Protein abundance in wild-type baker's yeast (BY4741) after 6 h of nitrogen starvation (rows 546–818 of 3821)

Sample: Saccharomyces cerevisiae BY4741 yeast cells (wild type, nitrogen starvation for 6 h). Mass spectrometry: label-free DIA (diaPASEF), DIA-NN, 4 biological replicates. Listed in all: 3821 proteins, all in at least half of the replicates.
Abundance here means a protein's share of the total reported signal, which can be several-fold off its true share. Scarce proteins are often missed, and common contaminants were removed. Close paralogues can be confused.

Altered inheritance of mitochondria protein 41, mitochondrial (AIM41): 0.028%; ATP-dependent RNA helicase DBP2 (DBP2): 0.028%; Proliferating cell nuclear antigen (POL30): 0.028%; eIF-2-alpha kinase activator GCN1 (GCN1): 0.028%; Eukaryotic translation initiation factor 3 subunit I (TIF34): 0.027%; Cell wall mannoprotein CIS3 (CIS3): 0.027%; Phosphoribosylaminoimidazole carboxylase (ADE2): 0.027%; Adenosine 5'-monophosphoramidase HNT1 (HNT1): 0.027%; Non-histone chromosomal protein 6B (NHP6B): 0.027%; Transketolase 2 (TKL2): 0.027%; Diphosphomevalonate decarboxylase (MVD1): 0.027%; Histone H2A.Z (HTZ1): 0.027%; Importin subunit alpha (SRP1): 0.027%; Large ribosomal subunit protein P1B (RPP1B): 0.027%; Trehalose synthase complex regulatory subunit TSL1 (TSL1): 0.027%; Exportin-1 (CRM1): 0.026%; Hydroxyacylglutathione hydrolase, cytoplasmic isozyme (GLO2): 0.026%; Prohibitin-2 (PHB2): 0.026%; Cytosolic neutral trehalase (NTH1): 0.026%; Probable pseudouridine-5'-phosphatase YKL033W-A (YKL033W-A): 0.026%; Glutathione S-transferase 1 (GTT1): 0.026%.
T-complex protein 1 subunit alpha (TCP1): 0.026%; T-complex protein 1 subunit delta (CCT4): 0.026%; Altered inheritance of mitochondria protein 9, mitochondrial (AIM9): 0.026%; 25S rRNA (cytosine(2870)-C(5))-methyltransferase (NOP2): 0.026%; Small ribosomal subunit protein uS14B (RPS29B): 0.026%; Ras-like protein 2 (RAS2): 0.026%; Mitochondrial GTP/GDP carrier protein 1 (GGC1): 0.026%; 5'-3' exoribonuclease 1 (XRN1): 0.026%; External NADH-ubiquinone oxidoreductase 1, mitochondrial (NDE1): 0.026%; Large ribosomal subunit protein eL43A (RPL43A/RPL43B): 0.026%; Importin subunit beta-4 (KAP123): 0.026%; Protein ISD11 (ISD11): 0.026%; Uncharacterized protein YGR130C (YGR130C): 0.025%; 3'(2'),5'-bisphosphate nucleotidase (MET22): 0.025%; Translation initiation factor RLI1 (RLI1): 0.025%; Cell division control protein 12 (CDC12): 0.025%; Coatomer subunit alpha (COP1): 0.025%; Nucleosome assembly protein (NAP1): 0.025%; Aldehyde dehydrogenase [NAD(P)+] 1 (ALD2): 0.025%; 26S proteasome regulatory subunit RPN13 (RPN13): 0.025%; LSM complex subunit LSM7 (LSM7): 0.025%.
D-arabinono-1,4-lactone oxidase (ALO1): 0.025%; CAAX prenyl protease 1 (STE24): 0.025%; FACT complex subunit SPT16 (SPT16): 0.025%; Uncharacterized protein YNR034W-A (YNR034W-A): 0.025%; H/ACA ribonucleoprotein complex subunit GAR1 (GAR1): 0.024%; Cell division control protein 3 (CDC3): 0.024%; Proteasome subunit beta type-4 (PRE1): 0.024%; 2-methoxy-6-polyprenyl-1,4-benzoquinol methylase, mitochondrial (COQ5): 0.024%; Putative carboxymethylenebutenolidase (YDL086W): 0.024%; T-complex protein 1 subunit epsilon (CCT5): 0.024%; Eukaryotic peptide chain release factor GTP-binding subunit (SUP35): 0.024%; CDP-diacylglycerol--inositol 3-phosphatidyltransferase (PIS1): 0.024%; Pyruvate carboxylase 1 (PYC1): 0.024%; Translation machinery-associated protein 20 (TMA20): 0.024%; Sulfite reductase [NADPH] subunit beta (MET5): 0.024%; Large ribosomal subunit protein uL4A (RPL4A): 0.024%; Protein transport protein SEC24 (SEC24): 0.024%; NADPH--cytochrome P450 reductase (NCP1): 0.024%; T-complex protein 1 subunit theta (CCT8): 0.023%; Probable glucose transporter HXT5 (HXT5): 0.023%; Very-long-chain enoyl-CoA reductase (TSC13): 0.023%.
SEC14 cytosolic factor (SEC14): 0.023%; Protein RER1 (RER1): 0.023%; Flavohemoprotein (YHB1): 0.023%; V-type proton ATPase subunit d (VMA6): 0.023%; Homoserine kinase (THR1): 0.023%; Tropomyosin-1 (TPM1): 0.023%; Protein SSP120 (SSP120): 0.023%; 1,3-beta-glucan synthase component FKS1 (FKS1): 0.023%; Low-affinity glucose transporter HXT3 (HXT3): 0.023%; T-complex protein 1 subunit beta (CCT2): 0.023%; FK506-binding protein 4 (FPR4): 0.023%; Tubulin alpha-1 chain (TUB1): 0.023%; C-1-tetrahydrofolate synthase, mitochondrial (MIS1): 0.023%; Putative glucokinase-2 (EMI2): 0.023%; Mitochondrial import inner membrane translocase subunit TIM9 (TIM9): 0.023%; Urea amidolyase (DUR1,2): 0.023%; Ran GTPase-activating protein 1 (RNA1): 0.023%; Glycogen [starch] synthase isoform 2 (GSY2): 0.023%; Leucine aminopeptidase 2 (LAP2): 0.023%; E3 ubiquitin-protein ligase RSP5 (RSP5): 0.023%; Transcription elongation factor SPT6 (SPT6): 0.023%.
ADP-ribosylation factor-like protein 1 (ARL1): 0.023%; ER-derived vesicles protein ERV14 (ERV14): 0.023%; Thioredoxin-3, mitochondrial (TRX3): 0.023%; ADP-ribose pyrophosphatase (YSA1): 0.023%; 3-hydroxyanthranilate 3,4-dioxygenase (BNA1): 0.023%; Cysteine desulfurase, mitochondrial (NFS1): 0.022%; Protein SSO2 (SSO2): 0.022%; Uncharacterized protein YNL208W (YNL208W): 0.022%; ATP synthase subunit gamma, mitochondrial (ATP3): 0.022%; Protein phosphatase 1 regulatory subunit SDS22 (SDS22): 0.022%; Mitochondrial import inner membrane translocase subunit TIM13 (TIM13): 0.022%; Tricalbin-3 (TCB3): 0.022%; Benzil reductase ((S)-benzoin forming) IRC24 (IRC24): 0.022%; Reticulon-like protein 2 (RTN2): 0.022%; Inactive diphosphatase DCS2 (DCS2): 0.022%; Acetylornithine aminotransferase, mitochondrial (ARG8): 0.022%; D-3-phosphoglycerate dehydrogenase 2 (SER33): 0.022%; ATP synthase subunit J, mitochondrial (ATP18): 0.022%; Histidinol-phosphate aminotransferase (HIS5): 0.022%; Glucose-signaling factor 2 (GSF2): 0.022%; Protein translocation protein SEC63 (SEC63): 0.022%.
DNA-directed RNA polymerase II subunit RPB2 (RPB2): 0.022%; DASH complex subunit DAM1 (DAM1): 0.022%; Deoxyhypusine hydroxylase (LIA1): 0.022%; Coatomer subunit beta (SEC26): 0.022%; Cu(2+) suppressing and bleomycin sensitive protein 1 (CUB1): 0.022%; Uncharacterized protein YPR148C (YPR148C): 0.021%; Glycerol 2-dehydrogenase (NADP(+)) (GCY1): 0.021%; Riboflavin synthase (RIB5): 0.021%; Large ribosomal subunit protein eL33B (RPL33B): 0.021%; Protein transport protein SEC23 (SEC23): 0.021%; ATP synthase subunit g, mitochondrial (ATP20): 0.021%; Thioredoxin-1 (TRX1): 0.021%; Glutaredoxin-2 (GRX2): 0.021%; Uncharacterized protein YBR053C (YBR053C): 0.021%; Serine/threonine-protein phosphatase PP1-2 (GLC7): 0.021%; Altered inheritance rate of mitochondria protein 29 (AIM29): 0.021%; Ribose-phosphate pyrophosphokinase 3 (PRS3): 0.021%; Nuclear polyadenylated RNA-binding protein 3 (NAB3): 0.021%; Phosphatidylinositol transfer protein SFH5 (SFH5): 0.021%; Adenylyl-sulfate kinase (MET14): 0.021%; Tricalbin-1 (TCB1): 0.021%.
Squalene synthase ERG9 (ERG9): 0.021%; Peroxisomal membrane protein PMP27 (PEX11): 0.021%; UPF0674 endoplasmic reticulum membrane protein YNR021W (YNR021W): 0.021%; Proteasome subunit beta type-5 (PRE2): 0.021%; Isopentenyl-diphosphate delta-isomerase (IDI1): 0.021%; Large ribosomal subunit protein eL36A (RPL36A): 0.021%; Myosin tail region-interacting protein MTI1 (BBC1): 0.021%; Putative pyridoxal reductase (YPR127W): 0.021%; Vacuolar protein 8 (VAC8): 0.02%; RNA polymerase II degradation factor 1 (DEF1): 0.02%; Endoplasmic reticulum vesicle protein 25 (ERV25): 0.02%; Ornithine aminotransferase (CAR2): 0.02%; ATP-dependent RNA helicase HAS1 (HAS1): 0.02%; Fatty acid elongase 1 (ELO1): 0.02%; Casein kinase II subunit alpha' (CKA2): 0.02%; Vesicular-fusion protein SEC18 (SEC18): 0.02%; Heat shock protein SSC3, mitochondrial (ECM10): 0.02%; Amidophosphoribosyltransferase (ADE4): 0.02%; DNA-directed RNA polymerase I subunit RPA190 (RPA190): 0.02%; Proteasome subunit beta type-2 (PUP1): 0.02%; 2-dehydropantoate 2-reductase (PAN5): 0.02%.
Sec sixty-one protein homolog (SSH1): 0.02%; Protein THO1 (THO1): 0.02%; Zinc finger protein GIS2 (GIS2): 0.02%; Lon protease homolog, mitochondrial (PIM1): 0.02%; Probable proteasome subunit alpha type-7 (PRE10): 0.02%; Actin-related protein 2/3 complex subunit 3 (ARC18): 0.02%; Hsp90 co-chaperone HCH1 (HCH1): 0.02%; Eukaryotic translation initiation factor 5A-1 (HYP2): 0.02%; Uncharacterized oxidoreductase YJR096W (YJR096W): 0.02%; Protein GCN20 (GCN20): 0.02%; ATP-dependent RNA helicase DBP5 (DBP5): 0.019%; U3 small nucleolar RNA-associated protein 9 (UTP9): 0.019%; Carboxylic acid transporter protein homolog (JEN1): 0.019%, detected in 3 of 4; MYG1 protein YER156C (YER156C): 0.019%; Ribosome assembly factor MRT4 (MRT4): 0.019%; Protein EMP47 (EMP47): 0.019%; ATP synthase subunit d, mitochondrial (ATP7): 0.019%; Protein SSO1 (SSO1): 0.019%; Peptidyl-prolyl cis-trans isomerase D (CPR5): 0.019%; Succinate--CoA ligase [ADP-forming] subunit beta, mitochondrial (LSC2): 0.019%; Pyruvate carboxylase 2 (PYC2): 0.019%.
Protein FMP52, mitochondrial (FMP52): 0.019%; Peptide methionine sulfoxide reductase (MXR1): 0.019%; DNA-directed RNA polymerases I and III subunit RPAC1 (RPC40): 0.019%; Methylenetetrahydrofolate reductase 2 (MET13): 0.019%; Tubulin-specific chaperone A (RBL2): 0.019%; Alcohol dehydrogenase 5 (ADH5): 0.019%; Probable electron transfer flavoprotein subunit beta (CIR1): 0.019%; Cytochrome b5 (CYB5): 0.019%; Imidazole glycerol phosphate synthase hisHF (HIS7): 0.019%; Heat shock protein SSA4 (SSA4): 0.019%; Succinate dehydrogenase [ubiquinone] flavoprotein subunit, mitochondrial (SDH1): 0.019%; 26S proteasome regulatory subunit RPN8 (RPN8): 0.019%; Suppressor of kinetochore protein 1 (SKP1): 0.019%; Prefoldin subunit 5 (GIM5): 0.019%; Replication factor A protein 1 (RFA1): 0.018%; Ribosome assembly protein SQT1 (SQT1): 0.018%; Fatty aldehyde dehydrogenase HFD1 (HFD1): 0.018%; S-(hydroxymethyl)glutathione dehydrogenase (SFA1): 0.018%; Prenylated Rab acceptor 1 (YIP3): 0.018%; NADPH-dependent aldehyde reductase ARI1 (ARI1): 0.018%; Cell division control protein 10 (CDC10): 0.018%.
Ubiquitin-conjugating enzyme E2 1 (UBC1): 0.018%; Vacuolar-sorting protein SNF7 (SNF7): 0.018%; T-complex protein 1 subunit zeta (CCT6): 0.018%; Mitochondrial distribution and morphology protein 38 (MDM38): 0.018%; Dihydroorotase (URA4): 0.018%; Serine/threonine-protein kinase RCK2 (RCK2): 0.018%; Guanine nucleotide exchange factor SRM1 (SRM1): 0.018%; Glutamate decarboxylase (GAD1): 0.018%; Multisite-specific tRNA:(cytosine-C(5))-methyltransferase (NCL1): 0.018%; Uncharacterized glycosyl hydrolase YBR056W (YBR056W): 0.018%; Outer spore wall assembly protein SHE10 (SHE10): 0.018%; GTP-binding protein YPT6 (YPT6): 0.018%; Oxalate--CoA ligase (PCS60): 0.018%; Protein kinase MCK1 (MCK1): 0.018%; Omega-amidase NIT3 (NIT3): 0.018%; Ribose-phosphate pyrophosphokinase 1 (PRS1): 0.018%; Protein arginine N-methyltransferase SFM1 (SFM1): 0.018%; Deoxyuridine 5'-triphosphate nucleotidohydrolase (DUT1): 0.018%; N-terminal acetyltransferase A complex subunit NAT1 (NAT1): 0.017%; Cysteine--tRNA ligase (YNL247W): 0.017%; Nicotinate-nucleotide pyrophosphorylase [carboxylating] (BNA6): 0.017%.
Damage-control phosphatase YMR027W (YMR027W): 0.017%; Alanine aminotransferase, mitochondrial (ALT1): 0.017%; Adenine phosphoribosyltransferase 1 (APT1): 0.017%; Golgi to ER traffic protein 4 (GET4): 0.017%; Actin-related protein 2/3 complex subunit 5 (ARC15): 0.017%; 26S proteasome regulatory subunit RPN10 (RPN10): 0.017%; High-affinity hexose transporter HXT7 (HXT7): 0.017%; Phosphatidylinositol-3-phosphatase SAC1 (SAC1): 0.017%; Vacuolar transporter chaperone complex subunit 2 (VTC2): 0.017%; Phosphoglucomutase 1 (PGM1): 0.017%; Glycerol-3-phosphate dehydrogenase, mitochondrial (GUT2): 0.017%; PMA1 stabilization in the Golgi protein 1 (PSG1): 0.017%; Rhomboid-type serine protease 2 (RBD2): 0.017%; Ubiquitin-binding protein CUE5 (CUE5): 0.017%; Malate synthase 2 (DAL7): 0.017%; Probable electron transfer flavoprotein subunit alpha, mitochondrial (AIM45): 0.017%; Large ribosomal subunit protein eL24A (RPL24A): 0.017%; DNA-directed RNA polymerases I, II, and III subunit RPABC2 (RPO26): 0.017%; Nuclear polyadenylated RNA-binding protein 4 (HRP1): 0.017%; Small ribosomal subunit protein uS4B (RPS9B): 0.017%; L-asparaginase 1 (ASP1): 0.017%.
Sterol O-acyltransferase 2 (ARE2): 0.017%; 6-phosphogluconolactonase 3 (SOL3): 0.017%; Probable metalloprotease ARX1 (ARX1): 0.017%; Histone H1 (HHO1): 0.017%; Transcription elongation factor S-II (DST1): 0.017%; Dolichyl-phosphate-mannose--protein mannosyltransferase 2 (PMT2): 0.016%; Actin cytoskeleton-regulatory complex protein SLA1 (SLA1): 0.016%; Delta-aminolevulinic acid dehydratase (HEM2): 0.016%; DNA-directed RNA polymerase I subunit RPA34 (RPA34): 0.016%; Actin-related protein 2/3 complex subunit 4 (ARC19): 0.016%; Ubiquitin carboxyl-terminal hydrolase 6 (UBP6): 0.016%; Nucleoporin NUP2 (NUP2): 0.016%; Sideroflexin FSF1 (FSF1): 0.016%; Actin-related protein 2/3 complex subunit 1 (ARC40): 0.016%; Cytochrome c oxidase subunit 9, mitochondrial (COX9): 0.016%; Transaldolase NQM1 (NQM1): 0.016%; NADPH-dependent methylglyoxal reductase GRE2 (GRE2): 0.016%; Proteasome subunit beta type-7 (PRE4): 0.016%; Probable ATP-dependent permease (ADP1): 0.016%; RNA annealing protein YRA2 (YRA2): 0.016%; 6-phosphogluconolactonase 4 (SOL4): 0.016%.
CTP synthase 1 (URA7): 0.016%; Dolichyl-diphosphooligosaccharide--protein glycosyltransferase subunit SWP1 (SWP1): 0.016%; Pyridoxal phosphate homeostasis protein (YBL036C): 0.016%; NADP-dependent alcohol dehydrogenase 6 (ADH6): 0.016%; Pre-mRNA-processing ATP-dependent RNA helicase PRP5 (PRP5): 0.016%; Translation machinery-associated protein 7 (TMA7): 0.016%; 26S proteasome regulatory subunit RPN6 (RPN6): 0.016%; Serine/arginine (SR)-type shuttling mRNA binding protein GBP2 (GBP2): 0.016%; F-actin-capping protein subunit alpha (CAP1): 0.016%; Ribulose-phosphate 3-epimerase (RPE1): 0.016%; Thiosulfate sulfurtransferase RDL2, mitochondrial (RDL2): 0.016%; Mitochondrial phosphate carrier protein 2 (PIC2): 0.016%; Alpha-1,2-mannosyltransferase ALG9 (ALG9): 0.016%; T-complex protein 1 subunit eta (CCT7): 0.016%; Congo red hypersensitive protein 2 (UTR2): 0.016%; Calcium/calmodulin-dependent protein kinase II (CMK2): 0.016%; Eukaryotic translation initiation factor 2 subunit beta (SUI3): 0.016%; Alpha-mannosidase (AMS1): 0.015%; 6-phosphogluconate dehydrogenase, decarboxylating 2 (GND2): 0.015%; Uncharacterized protein YLR257W (YLR257W): 0.015%; N-acetylglucosamine kinase (NGK1): 0.015%.